**LOC123190099 Cyclic nucleotide-binding domain-containing protein in Triticum aestivum [A0A3B6B4I1]**

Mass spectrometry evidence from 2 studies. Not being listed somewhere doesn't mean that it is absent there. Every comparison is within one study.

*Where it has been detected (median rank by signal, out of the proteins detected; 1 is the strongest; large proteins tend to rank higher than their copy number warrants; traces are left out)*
root | no. 1800 of 6100 (1 study)
leaf | no. 1500 of 4100 (1 study)

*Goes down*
leaves of hydroponically grown wheat seedlings (cultivar Leningradskaya 6) | drought (20% PEG-6000, 8 days) vs control | 1.3× (n=3)